== hnrnpc (Heterogeneous nuclear ribonucleoprotein C) in Danio rerio ==

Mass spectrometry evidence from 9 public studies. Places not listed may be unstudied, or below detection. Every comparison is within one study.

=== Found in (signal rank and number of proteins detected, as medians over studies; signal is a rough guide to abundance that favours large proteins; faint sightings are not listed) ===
  PAC2 cells [#1100 of 6400 (1 study)]
  embryo [#890 of 3800 (3 studies, 480 to 1900)]
  endothelial cells [#770 of 2000 (1 study)]
  larva [#780 of 1300 (1 study)]
  larval trunk [#2100 of 5700 (1 study)]
  liver [#2100 of 5200 (1 study)]
  atrium [#2400 of 5300 (1 study)]
  ventricle [#2300 of 5000 (1 study)]